== Trypanosoma brucei Tb927.11.14220, Regulator of ESAG9-1 ==

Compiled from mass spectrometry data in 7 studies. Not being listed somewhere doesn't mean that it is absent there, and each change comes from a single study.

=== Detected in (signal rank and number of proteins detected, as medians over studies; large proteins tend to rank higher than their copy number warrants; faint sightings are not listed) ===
bloodstream form | no. 1100 of 3900 (1 study)
cultured cells | no. 1200 of 3700 (4 studies, 980 to 1400)

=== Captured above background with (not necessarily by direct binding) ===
PABP1-TurboID pull-down vs untagged wild-type control — streptavidin pull-downs of biotinylated proteins from Trypanosoma brucei bloodstream-form cells — quantified only in PABP1 bait (n=3)
ALPH1-TurboID (endogenous) vs parental cells without TurboID — streptavidin pull-downs from procyclic Trypanosoma brucei cells — quantified only in ALPH1 endogenous (n=2)